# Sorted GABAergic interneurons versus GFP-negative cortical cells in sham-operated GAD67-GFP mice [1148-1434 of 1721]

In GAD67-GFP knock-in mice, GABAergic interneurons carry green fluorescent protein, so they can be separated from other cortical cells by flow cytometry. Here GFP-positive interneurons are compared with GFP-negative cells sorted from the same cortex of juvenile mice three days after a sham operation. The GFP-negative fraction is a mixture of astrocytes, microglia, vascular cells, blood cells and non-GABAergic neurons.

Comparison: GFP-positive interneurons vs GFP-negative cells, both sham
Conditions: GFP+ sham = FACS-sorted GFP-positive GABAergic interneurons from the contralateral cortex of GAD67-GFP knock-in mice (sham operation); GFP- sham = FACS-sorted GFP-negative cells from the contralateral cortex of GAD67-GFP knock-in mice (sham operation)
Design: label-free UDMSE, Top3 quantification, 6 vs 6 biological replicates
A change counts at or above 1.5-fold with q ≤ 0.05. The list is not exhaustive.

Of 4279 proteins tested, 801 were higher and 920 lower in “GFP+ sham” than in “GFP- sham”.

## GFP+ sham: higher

| gene name | fold | replicates agreeing |
| --- | --- | --- |
| Txnrd1 | 1.8x | 6/6 |
| Phldb1 | 1.8x | 6/6 |
| Gtf2e1 | 1.8x | 6/6 |
| Abca2 | 1.8x | 6/6 |
| Gdpd1 | 1.8x | 6/6 |
| Cps1 | 1.8x | 6/6 |
| Dnajc7 | 1.8x | 6/6 |
| Hbs1l | 1.8x | 6/6 |
| Snap47 | 1.8x | 6/6 |
| Rplp2 | 1.8x | 6/6 |
| Ptprj | 1.8x | 6/6 |
| Rundc3a | 1.8x | 5/5 |
| Rps7 | 1.8x | 5/6 |
| Camsap2 | 1.8x | 6/6 |
| Mtres1 | 1.8x | 6/6 |
| Lars1 | 1.8x | 6/6 |
| Mbd3 | 1.8x | 6/6 |
| Chd5 | 1.8x | 6/6 |
| Kif15 | 1.8x | 6/6 |
| Dnaja3 | 1.8x | 6/6 |
| Ncapg2 | 1.8x | 6/6 |
| Casp3 | 1.8x | 6/6 |
| Nup85 | 1.8x | 6/6 |
| Abracl | 1.8x | 6/6 |
| Ntmt1 | 1.8x | 6/6 |
| Ubfd1 | 1.8x | 6/6 |
| Rnaseh2b | 1.8x | 3/3 |
| Ercc6l2 | 1.8x | 5/5 |
| Enah | 1.8x | 6/6 |
| Gcn1 | 1.8x | 6/6 |
| Mcm4 | 1.8x | 6/6 |
| Dnajb1 | 1.8x | 6/6 |
| Ccdc186 | 1.8x | 6/6 |
| Dync1li1 | 1.8x | 6/6 |
| Tra2a | 1.8x | 6/6 |
| Dnajc9 | 1.8x | 6/6 |
| Chchd2 | 1.8x | 6/6 |
| Eif4b | 1.8x | 6/6 |
| Bpnt2 | 1.8x | 6/6 |
| Os9 | 1.8x | 6/6 |
| Ube2m | 1.8x | 6/6 |
| Srcin1 | 1.8x | 5/6 |
| Smarcd1 | 1.8x | 6/6 |
| Lin7a | 1.8x | 6/6 |
| Mtrex | 1.7x | 6/6 |
| Lig1 | 1.7x | 6/6 |
| Cacna1s | 1.7x | 6/6 |
| Ube4b | 1.7x | 5/5 |
| Crkl | 1.7x | 6/6 |
| Lsm7 | 1.7x | 6/6 |
| Ppfibp1 | 1.7x | 3/3 |
| Wfs1 | 1.7x | 5/5 |
| Carhsp1 | 1.7x | 6/6 |
| Rbm12 | 1.7x | 6/6 |
| Usp8 | 1.7x | 6/6 |
| Itpa | 1.7x | 6/6 |
| Trpm2 | 1.7x | 5/5 |
| Scrn3 | 1.7x | 4/4 |
| Mypn | 1.7x | 5/6 |
| Cops5 | 1.7x | 6/6 |
| Dop1b | 1.7x | 6/6 |
| Ctcfl | 1.7x | 6/6 |
| Ctnnbl1 | 1.7x | 6/6 |
| Dclk3 | 1.7x | 6/6 |
| Cherp | 1.7x | 6/6 |
| Cngb3 | 1.7x | 4/4 |
| Mta2 | 1.7x | 6/6 |
| Cnpy4 | 1.7x | 6/6 |
| Nedd4 | 1.7x | 6/6 |
| Armc10 | 1.7x | 6/6 |
| Dhtkd1 | 1.7x | 5/6 |
| Rps4x | 1.7x | 6/6 |
| Rpl18a | 1.7x | 6/6 |
| Pald1 | 1.7x | 6/6 |
| Ppfibp2 | 1.7x | 5/6 |
| Ncdn | 1.7x | 6/6 |
| Ahsa2 | 1.7x | 2/2 |
| Fkbp4 | 1.7x | 6/6 |
| Ylpm1 | 1.7x | 6/6 |
| Ppil3 | 1.7x | 6/6 |
| Lrrc7 | 1.7x | 6/6 |
| Actl6a | 1.7x | 6/6 |
| Senp7 | 1.7x | 6/6 |
| Apbb1 | 1.7x | 6/6 |
| Pex5 | 1.7x | 5/5 |
| Ehbp1l1 | 1.7x | 6/6 |
| Sirt2 | 1.7x | 6/6 |
| Itgb2 | 1.7x | 6/6 |
| Ddx1 | 1.7x | 6/6 |
| Atp2b1 | 1.7x | 6/6 |
| Ryr1 | 1.7x | 6/6 |
| Fam98b | 1.7x | 6/6 |
| Acox1 | 1.7x | 6/6 |
| Api5 | 1.7x | 6/6 |
| Spats2 | 1.7x | 6/6 |
| Naa25 | 1.7x | 5/6 |
| Snap23 | 1.7x | 6/6 |
| Tbc1d31 | 1.7x | 6/6 |
| Pin1 | 1.7x | 6/6 |
| Anapc5 | 1.7x | 6/6 |
| Dcakd | 1.7x | 6/6 |
| Safb2 | 1.7x | 6/6 |
| Gbp3 | 1.7x | 4/4 |
| Morc2a | 1.7x | 6/6 |
| Tuba8 | 1.7x | 6/6 |
| Celf1 | 1.7x | 6/6 |
| Zfhx4 | 1.7x | 6/6 |
| Ybx2 | 1.7x | 6/6 |
| Myh1 | 1.7x | 6/6 |
| Ruvbl1 | 1.7x | 6/6 |
| Myef2 | 1.7x | 6/6 |
| Rbmx2 | 1.7x | 6/6 |
| Srek1 | 1.7x | 6/6 |
| Tagln3 | 1.7x | 6/6 |
| Fundc2 | 1.7x | 6/6 |
| Akap8 | 1.7x | 6/6 |
| Stub1 | 1.7x | 5/5 |
| Wdr47 | 1.7x | 6/6 |
| Ank2 | 1.7x | 6/6 |
| Ndufa10 | 1.7x | 6/6 |
| Rsrc2 | 1.6x | 6/6 |
| Lzic | 1.6x | 6/6 |
| Psma5 | 1.6x | 6/6 |
| Bckdha | 1.6x | 6/6 |
| Top1 | 1.6x | 6/6 |
| Fbxo7 | 1.6x | 6/6 |
| Rap2c | 1.6x | 5/6 |
| Atp2a3 | 1.6x | 6/6 |
| Cyfip2 | 1.6x | 6/6 |
| Syne1 | 1.6x | 6/6 |
| Spta1 | 1.6x | 6/6 |
| Matr3 | 1.6x | 6/6 |
| Arhgef16 | 1.6x | 6/6 |
| Sh3bgrl | 1.6x | 6/6 |
| Rhoc | 1.6x | 6/6 |
| Stx12 | 1.6x | 6/6 |
| Adprh | 1.6x | 6/6 |
| Drc7 | 1.6x | 6/6 |
| Guk1 | 1.6x | 2/2 |
| Hnrnph1 | 1.6x | 6/6 |
| Csnk1e | 1.6x | 6/6 |
| Tssc4 | 1.6x | 6/6 |
| Ube2e3 | 1.6x | 6/6 |

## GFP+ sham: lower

| gene name | fold | replicates agreeing |
| --- | --- | --- |
| Rab8b | 2x | 6/6 |
| Trnt1 | 2x | 6/6 |
| Hmga1 | 2x | 6/6 |
| Srsf9 | 2x | 6/6 |
| Tex35 | 1.9x | 6/6 |
| Galk1 | 1.9x | 6/6 |
| Acta1 | 1.9x | 5/6 |
| Psmc3 | 1.9x | 6/6 |
| Cisd1 | 1.9x | 4/4 |
| Ethe1 | 1.9x | 4/4 |
| Kiaa0319 | 1.9x | 5/5 |
| Stx5 | 1.9x | 5/5 |
| Ccdc158 | 1.9x | 5/5 |
| Ctsb | 1.9x | 6/6 |
| Taldo1 | 1.9x | 6/6 |
| Ubxn4 | 1.9x | 6/6 |
| Cpt1a | 1.9x | 6/6 |
| Gstm7 | 1.9x | 6/6 |
| Crot | 1.9x | 3/3 |
| Vps26c | 1.9x | 2/2 |
| Pitpna | 1.9x | 6/6 |
| Vapb | 1.9x | 6/6 |
| Arpc4 | 1.9x | 6/6 |
| Cpe | 1.9x | 6/6 |
| Vrk1 | 1.9x | 6/6 |
| Ppp6r1 | 1.9x | 4/4 |
| Mt2 | 1.9x | 5/5 |
| Dock5 | 1.9x | 4/4 |
| Pdia5 | 1.9x | 6/6 |
| Lgmn | 1.9x | 6/6 |
| Echdc1 | 1.9x | 5/5 |
| Txndc17 | 1.9x | 5/5 |
| Sucla2 | 1.9x | 6/6 |
| Prdx6 | 1.9x | 6/6 |
| Anks1b | 1.9x | 5/5 |
| Tollip | 1.9x | 4/4 |
| Znf638 | 1.9x | 5/6 |
| Acad9 | 1.9x | 6/6 |
| Snx12 | 1.9x | 6/6 |
| Por | 1.9x | 5/5 |
| Tubb1 | 1.9x | 6/6 |
| Pdia3 | 1.9x | 6/6 |
| Ndufb8 | 1.9x | 6/6 |
| Isy1 | 1.9x | 6/6 |
| Nans | 1.9x | 6/6 |
| Pdk2 | 1.9x | 4/5 |
| N4bp1 | 1.9x | 6/6 |
| Eif1ax | 1.9x | 6/6 |
| Ywhab | 1.9x | 6/6 |
| Pc | 1.9x | 6/6 |
| Ddx4 | 1.9x | 5/5 |
| Vps4b | 1.9x | 6/6 |
| Pepd | 1.9x | 5/6 |
| Gtf3c1 | 1.9x | 6/6 |
| Shroom3 | 1.9x | 4/4 |
| Suclg1 | 1.9x | 6/6 |
| Ptges2 | 1.8x | 6/6 |
| Camk1d | 1.8x | 5/5 |
| Myh6 | 1.8x | 6/6 |
| Hibch | 1.8x | 4/4 |
| Tmed10 | 1.8x | 6/6 |
| Dis3l | 1.8x | 2/2 |
| Gnpda1 | 1.8x | 2/2 |
| Comt | 1.8x | 6/6 |
| Tln2 | 1.8x | 6/6 |
| Rida | 1.8x | 2/2 |
| Abcf2 | 1.8x | 6/6 |
| Tdrd7 | 1.8x | 3/3 |
| Myo10 | 1.8x | 5/5 |
| Lrrfip2 | 1.8x | 4/4 |
| Slc25a20 | 1.8x | 6/6 |
| Afdn | 1.8x | 5/6 |
| Wnk3 | 1.8x | 5/5 |
| Ndufs8 | 1.8x | 6/6 |
| Mtx2 | 1.8x | 5/6 |
| Capns1 | 1.8x | 6/6 |
| Tbc1d9b | 1.8x | 2/2 |
| Khdrbs1 | 1.8x | 6/6 |
| Trip12 | 1.8x | 6/6 |
| Tomm34 | 1.8x | 6/6 |
| Synm | 1.8x | 5/5 |
| Washc2 | 1.8x | 6/6 |
| Nfic | 1.8x | 6/6 |
| Pals1 | 1.8x | 6/6 |
| Birc6 | 1.8x | 6/6 |
| Nin | 1.8x | 5/6 |
| Isoc2a | 1.8x | 5/5 |
| Cnp | 1.8x | 6/6 |
| Svil | 1.8x | 6/6 |
| Ddx42 | 1.8x | 6/6 |
| Snx5 | 1.8x | 6/6 |
| Adcy7 | 1.8x | 5/5 |
| Ap2m1 | 1.8x | 6/6 |
| Pfdn5 | 1.8x | 5/6 |
| Pkn2 | 1.8x | 6/6 |
| Eef1g | 1.8x | 6/6 |
| Me1 | 1.8x | 4/4 |
| Aldh4a1 | 1.8x | 5/5 |
| Pml | 1.8x | 2/2 |
| Hsd17b12 | 1.8x | 6/6 |
| Pcnx3 | 1.8x | 6/6 |
| Celsr1 | 1.8x | 4/4 |
| Ctsl | 1.8x | 5/5 |
| Mycbp2 | 1.8x | 5/6 |
| Plekha1 | 1.8x | 6/6 |
| Caskin2 | 1.8x | 6/6 |
| Casp8 | 1.8x | 4/4 |
| Suclg2 | 1.8x | 6/6 |
| Bphl | 1.8x | 6/6 |
| Dnajc8 | 1.8x | 6/6 |
| Tkt | 1.8x | 6/6 |
| Acsl3 | 1.8x | 6/6 |
| Myo9a | 1.8x | 5/6 |
| Scfd1 | 1.8x | 6/6 |
| Mtus2 | 1.8x | 5/5 |
| Eno1 | 1.8x | 6/6 |
| Aldoa | 1.8x | 6/6 |
| Pals2 | 1.8x | 3/3 |
| Ncstn | 1.8x | 6/6 |
| Cycs | 1.8x | 6/6 |
| Gnb2 | 1.8x | 6/6 |
| Sccpdh | 1.8x | 6/6 |
| Sri | 1.8x | 6/6 |
| Stard8 | 1.8x | 6/6 |
| Adam22 | 1.8x | 5/6 |
| Wapl | 1.7x | 6/6 |
| Kmt2a | 1.7x | 3/3 |
| Stk3 | 1.7x | 2/2 |
| Rnf20 | 1.7x | 2/2 |
| Myo9b | 1.7x | 6/6 |
| Gsr | 1.7x | 5/5 |
| Abca6 | 1.7x | 4/4 |
| Ccdc110 | 1.7x | 4/4 |
| Cfap54 | 1.7x | 5/6 |
| Smc1b | 1.7x | 6/6 |
| Phka1 | 1.7x | 4/4 |
| Rab8a | 1.7x | 6/6 |
| Ccnk | 1.7x | 5/5 |
| Fxr2 | 1.7x | 6/6 |
| Prps1 | 1.7x | 5/6 |
| Cdc42 | 1.7x | 6/6 |
| Ppp2r2a | 1.7x | 6/6 |
| Adamts13 | 1.7x | 5/6 |
| Gna11 | 1.7x | 6/6 |